== Phosphopantetheine ==

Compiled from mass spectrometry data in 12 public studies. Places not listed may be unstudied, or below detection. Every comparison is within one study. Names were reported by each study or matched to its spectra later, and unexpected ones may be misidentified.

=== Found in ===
right ventricle (Rattus norvegicus); 2 studies
MDCK cells (Canis lupus familiaris); 1 study
liver (Homo sapiens); 1 study
fallopian tube epithelial cells (Homo sapiens); 1 study
ovarian cancer cells (Homo sapiens); 1 study
hindbrain (Mus musculus); 1 study
lung (Mus musculus); 1 study
cultured kidney cells (Mus musculus); 1 study
heart (Mus musculus); 1 study
colon mucosa (Mus musculus); 1 study
gastrocnemius muscle (Mus musculus); 1 study
hippocampus (Rattus norvegicus); 1 study
edible part (Solanum lycopersicum); 1 study